# OXCT1 3-oxoacid CoA-transferase in Equus caballus

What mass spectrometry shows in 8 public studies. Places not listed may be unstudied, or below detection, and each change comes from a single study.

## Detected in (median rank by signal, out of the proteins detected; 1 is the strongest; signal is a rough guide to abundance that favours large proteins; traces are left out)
- left ventricle  rank 180 of 3600 (2 studies, 150 to 200)
- right ventricle  rank 230 of 4600 (1 study)
- right atrium  rank 230 of 3900 (2 studies, 200 to 260)
- left atrium  rank 240 of 3100 (3 studies, 220 to 260)
- endometrium  rank 500 of 2000 (1 study)
- superficial digital flexor tendon  rank 1000 of 4600 (1 study)
- common digital extensor tendon  rank 1100 of 3800 (1 study)
- articular cartilage  rank 1000 of 3000 (1 study)
- dental pulp  rank 560 of 880 (1 study)
- deep digital flexor tendon  rank 1300 of 3900 (1 study)
- myofibroblasts  rank 1900 of 3200 (1 study)